# Small extracellular vesicle proteins from human medulloblastoma cell lines DAOY, UW228 and ONS76

Three human medulloblastoma cell lines were grown for three days in medium with vesicle-depleted fetal bovine serum. Small extracellular vesicles were then purified from the culture supernatant by tangential flow filtration, size exclusion chromatography and ultrafiltration. These served as a tumour-derived reference for vesicles found in patient body fluids.

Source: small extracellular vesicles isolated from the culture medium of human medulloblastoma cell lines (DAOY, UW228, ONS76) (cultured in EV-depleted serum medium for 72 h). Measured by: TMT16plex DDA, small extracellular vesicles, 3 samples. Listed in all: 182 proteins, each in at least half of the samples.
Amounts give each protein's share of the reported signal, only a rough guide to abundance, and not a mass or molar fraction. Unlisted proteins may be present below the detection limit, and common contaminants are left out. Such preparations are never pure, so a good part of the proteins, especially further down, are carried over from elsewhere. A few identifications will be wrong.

Gene name	Abundance (ppm)
MYH9	43000
LAMC1	41000
LAMA1	40000
LAMA5	40000
LAMB1	37000
HSPG2	35000
THBS1	31000
FN1	31000
AGRN	27000
COL6A3	26000
TLN1	25000
LGALS3BP	22000
VCAN	20000
COL12A1	18000
FLNA	15000
COL6A1	12000
NID1	10000
TGFBI	10000
LRP1	9600
COL7A1	9400
VCL	8800
TNC	8700
H4C1	8500
HSPA8	8100
COL6A2	7700
LAMA4	7500
COL1A2	7500
LAMA2	7100
PTX3	7100
EDIL3	6900
ACAN	6800
ITGB1	6600
MFGE8	6600
COL5A1	6500
EEF1A1	6400
PTGFRN	6200
PRG4	5900
HMCN1	5800
PKM	5700
COL18A1	5400
TUBA4A	5300
THBS2	5200
ANXA2	4800
ENO1	4700
UBB	3900
PGK1	3600
LOXL2	3400
RELN	3300
FERMT3	3300
PDCD6IP	3200
ITGB3	3200
COL2A1	3200
COL5A2	3200
MSN	3100
VWF	2900
SERPINE2	2900
hCG_2039566	2700
COL9A1	2600
SSC5D	2600
ATP1A1	2400
C5	2400
AHCY	2300
MAPRE2	2300
PYGL	2200
CFH	2100
ITGA3	2100
BSG	1900
HSP90AA1	1900
SERPINA3	1800
HAPLN1	1700
COL4A2	1700
ASS1	1700
CLTC	1700
HTRA1	1600
GNAI2	1600
CP	1600
GNB4	1500
LDHB	1500
ANXA5	1500
TFRC	1500
ANXA1	1500
HSP90AB1	1500
EEF2	1500
RAB11A	1400
PGM1	1400
TUBB	1300
ANXA6	1300
FBLN1	1300
YWHAE	1300
RAB7A	1300
C1R	1300
IGSF8	1300
ITGA6	1300
FCGBP	1200
WDR1	1100
PTPRZ1	1100
TINAGL1	1100
SLC2A1	1100
KNG1	1000
PGD	1000
SLC3A2	1000
EPHA2	1000
THBS4	1000
ABI3BP	980
BASP1	970
MAMDC2	960
SERPING1	940
SDCBP	870
C1S	870
IGKC	850
NRCAM	810
ANGPTL3	810
VCAM1	810
CCT7	810
TTR	810
ANXA4	800
SLC16A3	790
COMP	780
SDC4	780
CCT6A	770
HRG	750
HSPA1B	740
COLEC10	680
ACTN4	670
C8B	650
NID2	640
OLFML2B	620
FLOT2	600
FASN	600
EFEMP1	600
C1QC	600
PGAM1	600
SLC1A5	580
ATRN	570
LSAMP	570
CD81	550
IGHG4	550
AFM	550
MASP1	540
CCT4	520
TCP1	510
HSP90B1	490
FCN3	480
ITGB4	460
IGHG3	460
SPARCL1	440
COL4A1	410
EHD3	410
PZP	400
F13A1	400
APOL1	360
RPS8	360
KLKB1	340
THBS3	340
SIRPA	320
CPN2	310
CNTN1	300
C6	290
HPR	290
APCS	290
SAA2-SAA4	280
IGHV1-2	280
SELENOP	280
LPA	270
FCN2	260
HBA1	250
IGHG2	250
NRXN3	240
IGHV3-49	230
SERPINA7	230
CALR	230
OPCML	210
MBL2	210
C4A	210
CNDP1	200
PI16	170
CFHR1	150
IGKV1-5	130
IGLV2-23	130
C1QB	130
APOD	120
NELL2	92

Basement membrane and matrix proteins lead the list: laminin chains, perlecan (HSPG2), agrin, nidogen-1, thrombospondin-1, fibronectin and several collagens, along with vesicle-associated proteins such as integrin beta-1, PTGFRN, IGSF8, lactadherin and flotillin-2. Serum proteins carried over from the bovine serum in the medium can match human sequences and may remain among the lower rows.